# Putative biopolymer transport protein (BT_3919) in Bacteroides thetaiotaomicron

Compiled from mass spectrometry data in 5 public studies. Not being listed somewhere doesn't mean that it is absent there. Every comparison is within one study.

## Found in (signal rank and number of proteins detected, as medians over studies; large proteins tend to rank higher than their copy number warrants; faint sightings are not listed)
cultured cells: no. 860 of 1900 (4 studies, 560 to 1000)
cultured cells (Bacteroides thetaiotaomicron with Agathobacter rectalis): no. 1300 of 2000 (1 study)

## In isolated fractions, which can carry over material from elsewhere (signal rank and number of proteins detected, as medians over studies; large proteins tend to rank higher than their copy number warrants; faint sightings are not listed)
cultured cells, membranes: no. 390 of 3200 (1 study)